# Homo sapiens PTGES2, Prostaglandin E synthase 2 (entries 1 to 229 of 919)

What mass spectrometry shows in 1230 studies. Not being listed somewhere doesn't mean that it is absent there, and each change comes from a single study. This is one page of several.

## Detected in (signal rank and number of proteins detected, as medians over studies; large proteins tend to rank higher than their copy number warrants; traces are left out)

  CA1 region of hippocampus: rank 230 of 5300 (1 study)
  prostate tumor orthograft (Homo sapiens with Mus musculus): rank 220 of 3000 (1 study)
  right ventricle myocardium: rank 250 of 2600 (1 study)
  left atrium: rank 400 of 5300 (1 study)
  NUGC-4 cells: rank 300 of 2300 (1 study)
  left ventricle myocardium: rank 340 of 2700 (2 studies, 300 to 390)
  heart left ventricle: rank 440 of 4300 (4 studies, 370 to 470)
  Panc 10.05 cells: rank 540 of 5500 (1 study)
  type 2 skeletal muscle fibers: rank 320 of 1900 (1 study)
  interventricular septum: rank 610 of 5400 (1 study)
  right atrium: rank 610 of 5200 (2 studies, 440 to 780)
  type 1 skeletal muscle fibers: rank 370 of 1900 (1 study)
  left ventricle: rank 620 of 5000 (5 studies, 340 to 860)
  endometrium: rank 590 of 4000 (1 study)
  proximal tubular epithelial cells: rank 770 of 6400 (1 study)
  HCC827 cells: rank 660 of 4500 (2 studies, 510 to 810)
  mammary xenograft tumor (Homo sapiens with Mus musculus): rank 900 of 8100 (1 study)
  LNCaP AI cells: rank 820 of 6700 (1 study)
  iPSC-derived cardiomyocytes: rank 780 of 6000 (7 studies, 600 to 1900)
  iPSC-derived cardioids: rank 680 of 4600 (1 study)
  RH36 cells: rank 660 of 4300 (1 study)
  sensorimotor cortex: rank 600 of 3200 (1 study)
  kidney tubulointerstitium: rank 890 of 6800 (1 study)
  heart: rank 570 of 2800 (5 studies, 450 to 1000)
  myocardium: rank 580 of 2800 (1 study)
  BT-474 cells: rank 840 of 5800 (4 studies, 310 to 1000)
  colorectal cancer organoids: rank 760 of 4600 (4 studies, 380 to 1400)
  OV231 cells: rank 950 of 7200 (1 study)
  adrenal gland: rank 890 of 6300 (3 studies, 640 to 1800)
  hippocampal graft (Homo sapiens with Mus musculus): rank 990 of 7600 (1 study)
  middle temporal gyrus: rank 650 of 3200 (1 study)
  VM-Cub-1 cells: rank 570 of 2400 (1 study)
  soleus muscle: rank 800 of 4700 (2 studies, 630 to 980)
  HepAD38 cells: rank 790 of 4400 (1 study)
  valve interstitial cells: rank 1000 of 7600 (1 study)
  RC-K8 cells: rank 1100 of 7800 (1 study)
  LS1034 cells: rank 1100 of 7900 (1 study)
  adrenal medulla: rank 600 of 2400 (1 study)
  epithelial cells: rank 660 of 2900 (1 study)
  OECM-1 cells: rank 1000 of 6700 (1 study)
  gastric cancer cell lines: rank 1100 of 7500 (1 study)
  prostate cancer cells: rank 1100 of 7100 (3 studies, 560 to 1900)
  HSC-6 cells: rank 710 of 3200 (1 study)
  skeletal muscle fibers: rank 580 of 2200 (7 studies, 530 to 1000)
  NUGC cells: rank 610 of 2200 (1 study)
  A549 cells (Homo sapiens with Human adenovirus C serotype 5): rank 970 of 5600 (1 study)
  BxPC-3 cells: rank 760 of 3300 (3 studies, 760 to 1600)
  bile duct: rank 890 of 4600 (1 study)
  LM3 cells: rank 960 of 5300 (1 study)
  LS180 cells: rank 1400 of 11000 (1 study)
  NCI-H23 cells: rank 1000 of 6100 (2 studies, 650 to 1400)
  right atrial appendage: rank 830 of 3900 (1 study)
  NB1 cells: rank 1200 of 8300 (2 studies, 850 to 1600)
  urothelial tumor cells: rank 820 of 3700 (1 study)
  OE19 cells: rank 770 of 3200 (1 study)
  pericytes (Homo sapiens with Severe acute respiratory syndrome coronavirus 2): rank 1100 of 6500 (1 study)
  iPSC-derived endothelial cells: rank 1100 of 6700 (1 study)
  pericytes: rank 1100 of 6500 (1 study)
  pericytes (Homo sapiens with Human immunodeficiency virus 1 with Severe acute respiratory syndrome coronavirus 2): rank 1100 of 6500 (1 study)
  KMS-34 cells: rank 940 of 4700 (1 study)
  SK-BR-3 cells: rank 920 of 4400 (2 studies, 850 to 1000)
  GP2d cells: rank 1100 of 6200 (1 study)
  SF188 cells: rank 740 of 2800 (1 study)
  organotypic epidermis: rank 1100 of 6700 (1 study)
  SW1710 cells: rank 720 of 2500 (1 study)
  N/TERT-1 keratinocytes: rank 1200 of 6900 (1 study)
  KYSE-270 cells: rank 1300 of 8300 (1 study)
  Huh7 cells (Homo sapiens with SARS coronavirus): rank 1200 of 6500 (1 study)
  BT12 cells: rank 700 of 2400 (1 study)
  BE(2)-C cells: rank 1100 of 5400 (2 studies, 780 to 1400)
  mesangial cells: rank 1200 of 6800 (1 study)
  entorhinal cortex: rank 1000 of 4800 (1 study)
  RKO cells: rank 1100 of 5200 (9 studies, middle half 800 to 1400)
  stem cell-derived cardiomyocyte aggregates: rank 920 of 4000 (1 study)
  Hs 578T cells: rank 1100 of 5600 (2 studies, 950 to 1300)
  prefrontal cortex: rank 1000 of 5000 (2 studies, 1000 to 1100)
  dentate gyrus: rank 1000 of 4900 (1 study)
  Huh7 cells (Homo sapiens with MERS coronavirus): rank 1200 of 6900 (1 study)
  Calu-3 cells: rank 1300 of 7400 (2 studies, 1100 to 1500)
  SU.86.86 cells: rank 1400 of 7900 (1 study)
  RPMI-8226 cells: rank 1100 of 4900 (3 studies, 640 to 1300)
  tumor pericytes: rank 1100 of 5600 (1 study)
  bladder cancer cell lines: rank 1100 of 4900 (1 study)
  Ewing sarcoma cells: rank 1300 of 7300 (1 study)
  perirhinal cortex: rank 1100 of 4900 (1 study)
  Huh1 cells: rank 1200 of 5900 (2 studies, 830 to 1500)
  head and neck squamous cell carcinoma tumor: rank 1500 of 9200 (1 study)
  22Rv1 cells: rank 1100 of 5100 (8 studies, middle half 1100 to 1500)
  SNU-C5 cells (Homo sapiens with Escherichia coli): rank 1500 of 9100 (1 study)
  differentiated neural progenitor cells: rank 1200 of 5900 (1 study)
  mature monocyte-derived dendritic cells (Homo sapiens with human herpesvirus 1): rank 960 of 3800 (1 study)
  skin organoid epidermis: rank 1300 of 7100 (1 study)
  GAMG cells: rank 1300 of 7000 (2 studies, 530 to 2100)
  intrahepatic cholangiocarcinoma cell lines: rank 810 of 2700 (1 study)
  astrocytes (Homo sapiens with Human immunodeficiency virus 1 with Severe acute respiratory syndrome coronavirus 2): rank 1200 of 5600 (1 study)
  muscle-tendon tissue: rank 870 of 3000 (1 study)
  BLM cells: rank 1400 of 7700 (1 study)
  endothelial colony forming cells: rank 1400 of 8300 (1 study)
  pancreatic cancer cells: rank 1300 of 6300 (3 studies, 810 to 1900)
  NCI-H1975 cells: rank 1200 of 5500 (2 studies, 1100 to 1200)
  SNU-C5 cells: rank 1400 of 8000 (1 study)
  H1792 cells: rank 860 of 2900 (1 study)
  intestinal epithelial cell monolayers: rank 1200 of 5500 (1 study)
  parietal cortex: rank 980 of 3700 (1 study)
  OVCAR-3 cells: rank 1400 of 7300 (3 studies, 940 to 1500)
  cultured cancer cells: rank 1500 of 8300 (1 study)
  HPAC cells: rank 1000 of 4100 (2 studies, 880 to 1200)
  skeletal muscle: rank 760 of 2100 (17 studies, middle half 580 to 1000)
  MKN45 cells: rank 810 of 2400 (1 study)
  KM12C cells: rank 1400 of 6800 (1 study)
  HK-2 cells (Homo sapiens with Severe acute respiratory syndrome coronavirus 2): rank 1100 of 4300 (1 study)
  MCF-7 cells: rank 1200 of 4800 (28 studies, middle half 1000 to 1500)
  esophagus: rank 1300 of 5800 (3 studies, 1000 to 3300)
  DAOY cells: rank 1300 of 5900 (2 studies, 650 to 1900)
  HepaRG cells: rank 780 of 2200 (3 studies, 780 to 950)
  enteroids: rank 1300 of 6300 (1 study)
  HCT116 cells: rank 1200 of 5400 (32 studies, middle half 960 to 1500)
  THP-1 macrophages (Homo sapiens with Vaccinia virus): rank 1400 of 7200 (1 study)
  K029A cells: rank 1400 of 6600 (1 study)
  RD cells: rank 1500 of 7700 (2 studies, 1200 to 1800)
  GSC456 glioblastoma stem cells: rank 1400 of 7000 (1 study)
  Huh7 cells (Homo sapiens with Severe acute respiratory syndrome coronavirus 2): rank 1300 of 5900 (2 studies)
  myospheres: rank 840 of 2500 (1 study)
  pancreatic tumor: rank 1600 of 8200 (2 studies, 1500 to 1600)
  BT-20 cells: rank 1300 of 6000 (2 studies, 1100 to 1600)
  MCF7 and T47D cells: rank 1500 of 7400 (1 study)
  white matter: rank 1000 of 3600 (3 studies, 760 to 2300)
  pancreatic ductal adenocarcinoma xenograft (Homo sapiens with Mus musculus): rank 910 of 2800 (1 study)
  stem cell-derived islets: rank 1200 of 4700 (1 study)
  iPSC-derived microglia: rank 1200 of 4800 (4 studies, 830 to 2000)
  MCF7-TR cells: rank 980 of 3100 (1 study)
  Calu-3 cells (Homo sapiens with Severe acute respiratory syndrome coronavirus 2): rank 1500 of 7400 (4 studies, 1300 to 1700)
  liver metastasis: rank 1500 of 7000 (1 study)
  NCI-H660 cells: rank 1700 of 9500 (1 study)
  hippocampus: rank 1100 of 4200 (3 studies, 1000 to 2400)
  urothelial tumoroids: rank 1100 of 3800 (1 study)
  MDA-MB-231-LM2 cells: rank 1300 of 5600 (1 study)
  Huh7 cells: rank 1500 of 7200 (11 studies, middle half 1200 to 2000)
  SW1463 cells: rank 1600 of 8600 (1 study)
  cerebellum: rank 1100 of 3700 (5 studies, 640 to 1500)
  nasal mucosa: rank 1100 of 4000 (1 study)
  astrocytes (Homo sapiens with Severe acute respiratory syndrome coronavirus 2): rank 1300 of 5600 (1 study)
  RT-112 cells: rank 900 of 2600 (1 study)
  kidney: rank 990 of 3100 (8 studies, middle half 870 to 1500)
  HFFF-TERT fibroblasts (Homo sapiens with human cytomegalovirus): rank 1400 of 5800 (1 study)
  iris: rank 950 of 2800 (1 study)
  jejunal enterocytes: rank 1400 of 6200 (1 study)
  synovial membrane: rank 1500 of 7000 (1 study)
  NCI-H929 cells: rank 1700 of 8500 (1 study)
  H4 neuroglioma cells: rank 1100 of 3500 (1 study)
  PNT1A cells: rank 1300 of 5300 (1 study)
  DKFZ-BT66 cells: rank 1400 of 5700 (1 study)
  A549-hACE2 cells: rank 1500 of 6700 (1 study)
  CHME3 cells: rank 1100 of 3800 (1 study)
  glioblastoma stem cells: rank 1000 of 2900 (2 studies, 660 to 1300)
  RERF-LC-KJ cells: rank 1100 of 3300 (1 study)
  carotid atherosclerotic plaque: rank 1200 of 4400 (1 study)
  T-ALL cells: rank 1300 of 4800 (2 studies, 1100 to 1500)
  cardiac organoids: rank 1300 of 5200 (2 studies, 800 to 1900)
  SK-MEL-147 cells: rank 1700 of 8000 (1 study)
  ChiPS4 cells: rank 1200 of 3900 (1 study)
  ABC-1 cells: rank 1100 of 3300 (1 study)
  PEO1 cells: rank 1500 of 6300 (1 study)
  A549 cells (Homo sapiens with Severe acute respiratory syndrome coronavirus 2): rank 1200 of 4100 (4 studies, 1000 to 1400)
  myotubes: rank 1300 of 4800 (1 study)
  VCaP cells: rank 1500 of 6300 (2 studies, 800 to 2200)
  A549 cells (Homo sapiens with Simian adenovirus Y25 with Severe acute respiratory syndrome coronavirus 2): rank 1500 of 6400 (1 study)
  lung adenocarcinoma cells: rank 1600 of 7100 (2 studies, 600 to 2600)
  HUVEC-CS cells: rank 1400 of 5900 (1 study)
  leukemic stem/progenitor cells: rank 1700 of 7800 (1 study)
  kidney cortex: rank 1300 of 4600 (2 studies, 1100 to 1400)
  H460 cells: rank 1300 of 4800 (2 studies, 860 to 1800)
  JJN-3 cells: rank 1700 of 8400 (1 study)
  glioblastoma primary cells: rank 1100 of 3200 (1 study)
  osteosarcoma cells: rank 1600 of 7100 (1 study)
  A549-hACE2 cells (Homo sapiens with Severe acute respiratory syndrome coronavirus 2): rank 1600 of 6700 (1 study)
  pancreatic stellate cells: rank 1200 of 4200 (1 study)
  patient-derived tumoroids: rank 1600 of 6600 (1 study)
  Ewing sarcoma xenograft tumors (Homo sapiens with Mus musculus): rank 1400 of 5600 (1 study)
  SCC-25 cells: rank 1100 of 3300 (1 study)
  T47D cells: rank 1200 of 4300 (8 studies, middle half 880 to 1300)
  LNCaP cells: rank 1400 of 5000 (8 studies, middle half 1100 to 1400)
  NCI-H292 cells: rank 870 of 2000 (1 study)
  NALM-6 cells: rank 1700 of 8100 (1 study)
  temporal cortex: rank 1300 of 4800 (2 studies, 1300 to 1400)
  H1975 cells: rank 1100 of 3000 (1 study)
  A549 cells (Homo sapiens with Influenza A virus): rank 1600 of 7100 (4 studies, 1400 to 2100)
  cerebral cortex: rank 1400 of 5500 (5 studies, 690 to 3100)
  frontal cortex: rank 1200 of 3700 (5 studies, 800 to 2300)
  MIA PaCa-2 cells: rank 1400 of 5200 (11 studies, middle half 1300 to 1800)
  peripheral blood leukemia cells: rank 1500 of 5600 (3 studies, 1400 to 1500)
  WM239A cells: rank 1700 of 7200 (1 study)
  HMC3 cells: rank 1800 of 8100 (2 studies, 1400 to 2100)
  T24 cells: rank 1500 of 5700 (3 studies, 1300 to 2000)
  occipital cortex: rank 1200 of 3800 (1 study)
  liver spheroids: rank 1200 of 3700 (2 studies, 1000 to 1400)
  thyroid: rank 920 of 2200 (1 study)
  LGG275 astrocytoma cells: rank 1400 of 5300 (1 study)
  SK-MEL-239 cells: rank 1300 of 4700 (1 study)
  U2OS cells: rank 1400 of 4800 (20 studies, middle half 1100 to 1600)
  Burkitt lymphoma tumor: rank 1400 of 4900 (1 study)
  PSN1 cells: rank 1900 of 8900 (1 study)
  SQ20B cells: rank 1100 of 3200 (1 study)
  AsPC-1 cells: rank 1300 of 4000 (3 studies, 960 to 1700)
  midbrain organoids: rank 1600 of 6300 (1 study)
  OMM2.3 cells: rank 1100 of 3300 (1 study)
  paraganglioma: rank 1200 of 3500 (1 study)
  lung tumor: rank 1400 of 4700 (5 studies, 970 to 3200)
  PLB-985 cells: rank 1500 of 5900 (1 study)
  glioma stem cells: rank 1700 of 7000 (3 studies, 1300 to 3000)
  U-87 MG cells: rank 1400 of 5200 (4 studies, 1200 to 1600)
  breast tumor: rank 1400 of 4600 (3 studies, 1300 to 1700)
  MDA-MB-468 cells: rank 1500 of 5600 (5 studies, 1200 to 2500)
  granulosa cells: rank 1300 of 4000 (4 studies, 670 to 3800)
  SK-N-BE(2) cells: rank 1600 of 6600 (2 studies, 1300 to 1900)
  anterior lens capsule: rank 1500 of 5500 (1 study)
  KM12L4a cells: rank 1500 of 5600 (1 study)
  MCF10A cells: rank 1600 of 6300 (7 studies, 430 to 2100)
  TEX cells: rank 1700 of 6800 (1 study)
  A549 cells: rank 1600 of 6300 (26 studies, middle half 1300 to 1900)
  CuFi-5 cells: rank 1200 of 3700 (1 study)
  UM-UC-3 cells: rank 1300 of 4100 (2 studies, 1100 to 1500)
  MUTZ-3 cells: rank 1300 of 4200 (1 study)
  RMG-1 cells: rank 1000 of 2500 (1 study)
  SaOS-2 cells: rank 1700 of 7000 (1 study)
  AML blasts: rank 1500 of 5800 (2 studies, 1400 to 1700)
  monocyte-derived mature dendritic cells (Homo sapiens with Human alphaherpesvirus 1): rank 1300 of 3900 (1 study)
  CD4+CCR6+ T cells: rank 1400 of 5000 (1 study)
  293T cells (Homo sapiens with Severe acute respiratory syndrome coronavirus 2): rank 1800 of 7600 (1 study)